**Rattus norvegicus Protein RFT1 homolog (Rft1) [D4A6W4]**

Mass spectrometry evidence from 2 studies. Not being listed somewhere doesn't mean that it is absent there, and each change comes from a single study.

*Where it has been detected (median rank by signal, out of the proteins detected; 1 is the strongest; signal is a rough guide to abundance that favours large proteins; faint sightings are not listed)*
* prostate	rank 2600 of 3900 (1 study)
* INS-1E cells	rank 6500 of 10000 (1 study)

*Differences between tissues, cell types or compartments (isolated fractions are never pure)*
* membrane fraction vs total lysate, in Rattus norvegicus INS-1E cells: 1.7x higher (n=3)